Pkml1, Pyruvate kinase, Rattus norvegicus

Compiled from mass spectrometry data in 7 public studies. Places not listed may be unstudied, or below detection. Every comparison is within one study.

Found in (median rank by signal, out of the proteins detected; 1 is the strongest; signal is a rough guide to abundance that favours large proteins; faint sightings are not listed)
bone marrow mesenchymal stromal cells | rank 99 of 7300 (1 study)
ovary | rank 430 of 2300 (1 study)
heart | rank 1100 of 5300 (2 studies, 31 to 2200)
trigeminal ganglion | rank 1800 of 4800 (1 study)
heart left ventricle | rank 1700 of 3900 (1 study)

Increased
hippocampus of 8.5-month-old male rats | NHE6 knockout vs wild type | 1.3x (n=7)